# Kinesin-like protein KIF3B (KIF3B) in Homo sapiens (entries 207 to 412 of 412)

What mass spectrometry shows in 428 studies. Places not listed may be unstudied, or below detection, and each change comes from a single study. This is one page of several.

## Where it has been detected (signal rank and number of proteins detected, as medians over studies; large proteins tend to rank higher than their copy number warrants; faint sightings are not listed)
- MM.1S cells — no. 3800 of 7600 (2 studies, 3200 to 4400)
- kidney — no. 3500 of 6400 (1 study)
- prostate cancer organoids — no. 3700 of 7100 (1 study)
- NB1 cells — no. 4000 of 8300 (2 studies, 2500 to 5500)
- HUVEC — no. 4100 of 8900 (2 studies, 3600 to 4600)
- THP-1 macrophages (Homo sapiens with Vaccinia virus) — no. 3700 of 7200 (1 study)
- A549 cells — no. 3700 of 7100 (18 studies, middle half 2300 to 4100)
- head and neck squamous cell carcinoma tumor — no. 4200 of 9200 (1 study)
- JJN-3 cells — no. 4000 of 8400 (1 study)
- Calu-3 cells — no. 3800 of 7400 (2 studies, 3200 to 4400)
- double-positive cells — no. 3300 of 5800 (1 study)
- IMR-90 cells — no. 4100 of 8500 (1 study)
- HEK293T cells (Homo sapiens with Severe acute respiratory syndrome coronavirus 2) — no. 3200 of 5200 (1 study)
- DAOY cells — no. 3700 of 7000 (1 study)
- prostate cancer cells — no. 4100 of 8400 (2 studies, 3200 to 4900)
- bone marrow mesenchymal stromal cells — no. 3400 of 5800 (1 study)
- Hep3B2.1-7 cells — no. 3600 of 6600 (1 study)
- dermal microvascular endothelial cells — no. 3600 of 6700 (2 studies, 3400 to 3900)
- SUM159PT cells — no. 3600 of 6400 (2 studies, 3300 to 3900)
- A431 cells — no. 3500 of 6200 (2 studies, 2600 to 4300)
- dermal fibroblasts — no. 3400 of 5900 (3 studies, 3000 to 4700)
- iPSC-derived astrocytes — no. 3700 of 6900 (2 studies, 3600 to 3800)
- BLM cells — no. 3900 of 7700 (1 study)
- intestinal epithelial cell monolayers — no. 3300 of 5500 (1 study)
- HMC3 cells — no. 4000 of 8100 (2 studies, 3600 to 4500)
- NCI-H2030 cells — no. 3400 of 5600 (2 studies, 3200 to 3600)
- NALM-6 cells — no. 4100 of 8100 (1 study)
- Huh7 cells (Homo sapiens with MERS coronavirus) — no. 3700 of 6900 (1 study)
- cultured cancer cells — no. 4100 of 8300 (1 study)
- embryonic stem cells — no. 4400 of 9300 (2 studies, 4100 to 4600)
- LS180 cells — no. 4800 of 11000 (1 study)
- ovarian clear cell carcinoma cells — no. 3600 of 6100 (1 study)
- lentoid bodies — no. 4300 of 8700 (1 study)
- transplanted colon organoids — no. 3800 of 6700 (1 study)
- Huh7 cells (Homo sapiens with SARS coronavirus) — no. 3700 of 6500 (1 study)
- T-ALL cells — no. 4000 of 7500 (1 study)
- K562 cells — no. 4100 of 7700 (6 studies, 570 to 4300)
- lung — no. 4600 of 9800 (2 studies, 4400 to 4900)
- hESC-derived organoids — no. 4000 of 7200 (1 study)
- OVCAR-3 cells — no. 4400 of 8700 (2 studies, 4300 to 4400)
- hepatic stellate cells — no. 3800 of 6400 (1 study)
- MDA-MB-468 cells — no. 3900 of 6700 (3 studies, 3700 to 5000)
- telencephalic organoids — no. 3600 of 5900 (1 study)
- HEK293 cells — no. 4000 of 7200 (15 studies, middle half 3200 to 4700)
- U251 cells — no. 3800 of 6600 (2 studies, 3300 to 4400)
- MCF-7 cells — no. 4100 of 7300 (13 studies, middle half 3400 to 4600)
- skin — no. 3400 of 5200 (1 study)
- PC-3 cells — no. 4100 of 7500 (4 studies, 3300 to 4400)
- WM239A cells — no. 4000 of 7200 (1 study)
- T2 cells — no. 3300 of 4700 (1 study)
- liver metastasis — no. 4000 of 7000 (1 study)
- RCC4 cells — no. 3800 of 6300 (1 study)
- MDA-MB-231-LM2 cells — no. 3600 of 5600 (1 study)
- SK-MEL-28 cells — no. 5000 of 11000 (1 study)
- RPMI 8226 cells — no. 3300 of 4900 (1 study)
- HAP1 cells — no. 4100 of 7200 (6 studies, 2700 to 5600)
- iPSC-derived midbrain dopaminergic neurons — no. 4000 of 6800 (2 studies, 3700 to 4200)
- melanoma — no. 4100 of 7400 (2 studies, 3200 to 5100)
- glioblastoma cells — no. 4100 of 7200 (3 studies, 2800 to 4800)
- NCI-H1975 cells — no. 4300 of 7900 (1 study)
- AC16 cells — no. 3900 of 6500 (2 studies, 3800 to 4000)
- HMy2.C1R cells — no. 4200 of 7700 (1 study)
- A549 cells (Homo sapiens with Simian adenovirus Y25 with Severe acute respiratory syndrome coronavirus 2) — no. 3900 of 6400 (1 study)
- HepG2 cells — no. 4200 of 7300 (9 studies, middle half 3600 to 5000)
- synovial fibroblasts — no. 3800 of 6000 (1 study)
- DLD-1 cells — no. 4700 of 9300 (2 studies, 4400 to 5000)
- patient-derived tumoroids — no. 4000 of 6600 (1 study)
- low-grade serous ovarian carcinoma cell lines — no. 3600 of 5500 (1 study)
- PSN1 cells — no. 4700 of 8900 (1 study)
- U1 cells (Homo sapiens with Human immunodeficiency virus 1) — no. 4000 of 6400 (1 study)
- naive T cells — no. 3700 of 5400 (1 study)
- colon cancer cells — no. 3900 of 6100 (1 study)
- SW1463 cells — no. 4700 of 8600 (1 study)
- kidney cortex — no. 4000 of 6200 (1 study)
- Flp-In T-REx 293 cells — no. 4600 of 8300 (1 study)
- iPSC-derived endothelial cells — no. 4200 of 6700 (1 study)
- KYSE-270 cells — no. 4600 of 8300 (1 study)
- A375 cells — no. 4000 of 6200 (7 studies, 1000 to 5200)
- THP-1 cells — no. 4300 of 7100 (1 study)
- BJ-5ta cells — no. 4100 of 6400 (1 study)
- BT-474 cells — no. 3900 of 5600 (3 studies, 2800 to 4900)
- organotypic epidermis — no. 4300 of 6700 (1 study)
- induced pluripotent stem cells — no. 4600 of 7900 (8 studies, middle half 3600 to 4900)
- breast — no. 4000 of 5900 (1 study)
- choroid plexus organoids — no. 4200 of 6300 (1 study)
- esophagus — no. 4100 of 6000 (1 study)
- OV81.2 cells — no. 4500 of 7200 (1 study)
- NCI-H292 cells — no. 4100 of 6000 (1 study)
- lymphoma cell lines — no. 5100 of 9100 (1 study)
- SaOS-2 cells — no. 4500 of 7000 (1 study)
- CD8+ CAR-T cells — no. 4300 of 6400 (1 study)
- U937 cells — no. 4300 of 6400 (1 study)
- pancreas — no. 4300 of 6200 (1 study)
- medulloblastoma — no. 4800 of 7700 (2 studies, 4500 to 5000)
- osteoblasts — no. 4600 of 7100 (1 study)
- Jurkat cells — no. 4800 of 7700 (3 studies, 3800 to 4900)
- bone marrow mesenchymal stem cells — no. 4600 of 7100 (1 study)
- iPSC-derived cardiomyocytes — no. 4300 of 6200 (3 studies, 3800 to 7200)
- Huh7 cells — no. 4900 of 7900 (6 studies, 4000 to 5800)
- SU.86.86 cells — no. 4900 of 7900 (1 study)
- MCF10A cells — no. 4700 of 7300 (4 studies, 3700 to 5000)
- liver sinusoidal endothelial cells — no. 4600 of 6800 (1 study)
- medulloblastoma tumor — no. 5100 of 8300 (1 study)
- pericytes — no. 4500 of 6500 (1 study)
- pericytes (Homo sapiens with Human immunodeficiency virus 1 with Severe acute respiratory syndrome coronavirus 2) — no. 4500 of 6500 (1 study)
- pericytes (Homo sapiens with Severe acute respiratory syndrome coronavirus 2) — no. 4500 of 6500 (1 study)
- articular chondrocytes — no. 4900 of 7200 (1 study)
- placenta barrier model — no. 4900 of 7200 (1 study)
- osteosarcoma cells — no. 4900 of 7100 (1 study)
- SK-MEL-2 cells — no. 5300 of 8000 (1 study)
- gastric cancer cell lines — no. 5100 of 7500 (1 study)
- LPS141 cells — no. 5400 of 8200 (1 study)
- colon organoids — no. 5100 of 7500 (1 study)
- EA.hy926 cells — no. 5300 of 7900 (2 studies, 4600 to 6000)
- SK-MEL-147 cells — no. 5300 of 8000 (1 study)
- NCI-H660 cells — no. 5900 of 9500 (1 study)
- Merkel cell carcinoma xenograft tumor (Homo sapiens with Mus musculus) — no. 6500 of 11000 (1 study)
- colorectal tumor — no. 6400 of 10000 (1 study)
- T-REx-293 cells — no. 6100 of 8900 (1 study)

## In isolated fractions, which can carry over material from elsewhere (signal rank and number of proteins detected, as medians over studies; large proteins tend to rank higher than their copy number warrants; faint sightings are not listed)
- ARPE-19 cells, extracellular vesicles — no. 250 of 1700 (1 study)
- MCF-12F cells, mitochondria — no. 440 of 2100 (1 study)
- T47D cells, mitochondria — no. 570 of 2100 (1 study)
- fibroblasts, cytosol — no. 1700 of 6100 (1 study)
- fibroblasts, cytosol (Homo sapiens with Murine respirovirus) — no. 1800 of 5900 (1 study)

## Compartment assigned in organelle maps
- cytosol — HEK293 cells, SGBS adipocytes, SGBS preadipocytes
- proteasome — U2OS cells
- nucleus (UniProt gives cytoplasm and cytoskeleton) — CFBE41o- cells

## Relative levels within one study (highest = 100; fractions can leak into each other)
- autonomic ganglia cancer cell lines 100, kidney cancer cell lines 77, pleura cancer cell lines 73, thyroid cancer cells 71, down to haematopoietic and lymphoid cancer cell lines 39
- HCC38 cells 100, T47D cells 75, HCC1419 cells 74, HCC1143 cells 70, down to CAL-51 cells 48
- SUM185PE cells 100, BT-549 cells 62, MDA-MB-231 cells 55, MDA-MB-468 cells 51, down to HCC2157 cells 43
- HT-29 cells 100, RKO cells 74, induced pluripotent stem cells 49
- CCRF-SB cells 100, COG-LL-356h cells 86, TALL-104 cells 71, Jurkat cells 62, down to COG-LL-317 cells 27
- COR-L24 cells 100, TT cells 94, KYSE-270 cells 27, SU.86.86 cells 18
- U2OS cells 100, HCT116 cells 68, RPE1 cells 65, HEK293T cells 56
- HLF cells 100, HLE cells 83, PH5CH hepatocytes 73, SNU-182 cells 72, down to HuH-6 cells 28
- BLM cells 100, NCI-H2030 cells 94, NCI-H1975 cells 85, A431 cells 83, down to Jurkat cells 29
- SW1990 cells 100, PANC-1 cells 64, AsPC-1 cells 37, MIA PaCa-2 cells 37, down to Panc 10.05 cells 25
- RKO cells 100, U2OS cells 89, LNCaP cells 72, GAMG cells 71, down to K562 cells 17
- HLF cells 100, HLE cells 84, PH5CH-LTm cells 78, PH5CH cells 73, down to Huh-6 cells 28
- fractions of HEK293T cells: microsomes 100, whole 84, SEC61b-positive ER membrane vesicles 51

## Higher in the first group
- RTCB knockout vs non-targeting control, both pre-treated with interferon alpha — human A549 lung adenocarcinoma cells pre-treated with interferon alpha — quantified only in RTCB KO (n=4)
- SARS-CoV-2 infection (24 h) vs mock — human Calu-3 cells — 1.6× (n=3)
- cortical organoids (IDMA medium) vs undifferentiated iPSCs — 10-week cortical organoids differentiated from human induced pluripotent stem cells vs human induced pluripotent stem cells (UCLiOO017-A-1 line) — 9.7× (n=3)
- cortical organoids (BrainPhys medium) vs undifferentiated iPSCs — 10-week cortical organoids differentiated from human induced pluripotent stem cells vs human induced pluripotent stem cells (UCLiOO017-A-1 line) — 6× (n=3)
- neoplastic parenchyma vs histologically healthy acinar parenchyma — microdissected parenchymal regions of pancreas from pancreatic ductal adenocarcinoma patients — 2.3× (n=9)
- TGFB1 (10 ng/mL, 48 h) vs untreated — human HCCLM3 hepatocellular carcinoma cells — 1.5× (n=3)
- Ngn2-induced neurons (18 days) vs hiPSCs — human hiPSC-derived Ngn2-induced neurons vs human hiPSCs — 6.5× (n=2)
- day 10 vs day 0 of neuronal differentiation — H9 human embryonic stem cells differentiating into induced neurons by NGN2 induction — 1.5× (n=2)
- day 12 vs day 0 of neuronal differentiation — H9 human embryonic stem cells differentiating into induced neurons by NGN2 induction — 1.7× (n=2)
- day 7 of neuronal induction vs undifferentiated iPSCs — human iPSC-derived cells carrying doxycycline-inducible NGN2, cultured feeder-free — 3.6× (n=3)
- day 14 of neuronal induction vs undifferentiated iPSCs — human iPSC-derived cells carrying doxycycline-inducible NGN2, cultured feeder-free — 4× (n=3)
- day 10 of neuronal differentiation vs undifferentiated iPSCs — human KOLF2.1J iPSCs differentiated into neurons in culture — 1.8× (n=5)
- day 14 of neuronal differentiation vs undifferentiated iPSCs — human KOLF2.1J iPSCs differentiated into neurons in culture — 2.2× (n=5)
- day 21 of neuronal differentiation vs undifferentiated iPSCs — human KOLF2.1J iPSCs differentiated into neurons in culture — 3.2× (n=5)
- day 28 of neuronal differentiation vs undifferentiated iPSCs — human KOLF2.1J iPSCs differentiated into neurons in culture — 3.6× (n=5)
- day 4 of differentiation vs day 0 iPSCs — human Ff-I01 iPSCs differentiated into hepatocyte-like cells in 2D culture — 1.6× (n=2)
- hepatocellular carcinoma tumor vs adjacent non-tumor tissue — liver tissue from patients with hepatocellular carcinoma — 3.1× (n=124)
- day 15 of differentiation vs day 0, wild type — human LUHMES cells differentiated towards neurons in culture — 2.6× (n=3)
- stimulation (anti-CD3/CD28, IL-12, IL-18, 18 h) vs IL-2 only — IL-2 expanded human MAIT cells isolated from blood and cultured — 1.9× (n=4)
- TGF-β1 (10 days) vs untreated — human MCF10A cells — 1.4× (n=2)
- STARD7 shRNA knockdown vs control shRNA — human MCF7 breast cancer cells — 1.7× (n=3)
- signet ring carcinoma cells vs non-cancerous epithelial cells — laser-microdissected cells from formalin-fixed prostate tissue of a patient with signet ring cell carcinoma — 1.9× (n=3)
- ZNF217 knockout vs wild type — human RC-K8 lymphoma cell clones — 1.5× (n=4)
- day 8 vs day 0 of neuronal induction, 2D culture — human ReNcell neural stem cells differentiated into neurons — 1.5× (n=2)
- day 18 vs day 0 of neuronal induction, 2D culture — human ReNcell neural stem cells differentiated into neurons — 1.9× (n=2)
- day 18 vs day 0 of neuronal induction, 3D culture — human ReNcell neural stem cells differentiated into neurons — 1.4× (n=2)
- palbociclib alone (enlarged) vs palbociclib plus Torin1 for 6 days — human RPE1 cells arrested in G1 with palbociclib — 1.3× (n=3)
- differentiated vs undifferentiated, wild type — human SH-SY5Y neuroblastoma cells — 1.7× (n=3)
- retinoic acid then retinoic acid plus TPA in 10% FBS for 6 days vs undifferentiated — human SH-SY5Y neuroblastoma cells — 2.5× (n=3)
- retinoic acid in 3% FBS for 6 days vs undifferentiated — human SH-SY5Y neuroblastoma cells — 1.9× (n=3)
- retinoic acid then retinoic acid plus TPA in 3% FBS for 6 days vs undifferentiated — human SH-SY5Y neuroblastoma cells — 3× (n=3)
- 8 days vs 0 min of differentiation — human pluripotent stem cells differentiating into cerebral organoids — 1.4× (n=4)
- chronic vs acute stimulation at day 6 — in vitro stimulated primary human T cells — 2.9× (n=3)
- Semliki Forest virus infection vs mock — human THP-1 cells — 1.7× (n=4)
- DON plus prostratin vs untreated — human U1 promonocytic cells latently infected with HIV-1 — 1.4× (n=3)
- DON vs untreated — human U937 promonocytic cells — 1.4× (n=3)
- DON plus prostratin vs untreated — human U937 promonocytic cells — 1.4× (n=3)

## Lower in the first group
- rosiglitazone vs solvent control — adipocytes differentiated in culture from stromal vascular fraction cells of human subcutaneous adipose tissue — 3.6× (n=7)
- doxycycline-induced EWSR1-FLI1 knockdown vs untreated — human EW-1 Ewing sarcoma cells with doxycycline-inducible EWSR1-FLI1 shRNA — 1.8× (n=3)
- HCMV infection (72 h) vs mock, in wild-type cells — human HFF-1 foreskin fibroblasts — 1.6× (n=4)
- iPSC 201B7 vs parental dermal fibroblasts — human induced pluripotent stem cells 201B7 vs human dermal fibroblasts HDF1388 in culture — 1.7× (n=3)
- day 17 of differentiation vs day 0 iPSCs — human Ff-I01 iPSCs differentiated into hepatocyte-like cells in 2D culture — 1.8× (n=2)
- LNCaP prostate cancer cells vs benign RWPE-1 cells, both in MEM — human LNCaP prostate cancer cells vs human RWPE-1 benign prostate epithelial cells — 2× (n=3)
- 500 nM brequinar (7 days) vs DMSO — human PaTu-8902 pancreatic cancer cells — 1.7× (n=3)
- 5 uM brequinar (7 days) vs DMSO — human PaTu-8902 pancreatic cancer cells — 1.8× (n=3)
- fragile X syndrome vs control — neurons differentiated from human pluripotent stem cells — 3.4× (n=4)
- miR-143 mimic vs scrambled control miRNA — primary human retinal endothelial cells — 2.4× (n=4)
- heterozygous USP7 knockout vs wild type, differentiated — human SH-SY5Y neuroblastoma cells — 1.6× (n=3)

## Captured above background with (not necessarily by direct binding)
- FLAG-TurboID-UPF1 vs FLAG-TurboID alone, in wild-type cells — streptavidin pull-downs of biotinylated proteins from human Flp-In T-REx 293 cells expressing FLAG-TurboID constructs — quantified only in UPF1 WT (n=3)
- FLAG-TurboID-UPF1 vs FLAG-TurboID alone, in SMG7 knockout cells — streptavidin pull-downs of biotinylated proteins from human Flp-In T-REx 293 cells expressing FLAG-TurboID constructs — quantified only in UPF1 SMG7 KO (n=3)
- FLAG-TurboID-UPF1 vs FLAG-TurboID alone, in SMG7 knockout cells with SMG5 knockdown — streptavidin pull-downs of biotinylated proteins from human Flp-In T-REx 293 cells expressing FLAG-TurboID constructs — quantified only in UPF1 KO+SMG5 KD (n=3)

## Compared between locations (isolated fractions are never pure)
- nucleus vs cytosol, resting cells — Homo sapiens CD4+ T cells — 3.3× lower (n=3)
- membrane/organelle fraction vs cytosol, resting cells — Homo sapiens CD4+ T cells — 3× lower (n=3)
- FOXJ1-positive vs FOXJ1-negative epithelium — laser-microdissected epithelial cells from human fallopian tube lesions and high-grade serous carcinoma — 1.7× higher (n=25)
- fibroblasts vs iPSCs — Homo sapiens — 1.4× higher (n=3)
- foreskin fibroblasts vs H9 embryonic stem cells — Homo sapiens — 1.6× higher (n=3)
- foreskin fibroblasts vs HS980 embryonic stem cells — Homo sapiens — 1.3× higher (n=3)
- microsomes vs cell lysate — human HEK293T cells expressing cleavable epitope-tagged REEP5 — 1.4× lower (n=3)
- HepG2 cells vs PH5CH hepatocytes — Homo sapiens — 1.7× lower (n=3)
- HT-29 cells vs iPSCs — Homo sapiens — 2× higher (n=3)
- hSYN1::dTomato+ neurons vs SOX2::EGFP+ progenitors at day 40 — Homo sapiens — 1.9× higher (n=3)
- hSYN1::dTomato+ neurons vs SOX2::EGFP+ progenitors at day 60 — Homo sapiens — 1.8× higher (n=3)
- islets vs exocrine tissue, non-pregnant — Homo sapiens — 1.6× higher (n=6)
- RKO cells vs iPSCs — Homo sapiens — 1.5× higher (n=3)

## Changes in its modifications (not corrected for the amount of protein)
- Y738 phosphotyrosine (O15066): BTK L528W vs wild-type BTK, both DMSO-treated — human TMD8 lymphoma cells expressing BTK — 2.4× lower (n=2)
- Y738 phosphotyrosine (O15066): pirtobrutinib vs DMSO in wild-type BTK cells — human TMD8 lymphoma cells expressing BTK — 1.9× lower (n=2)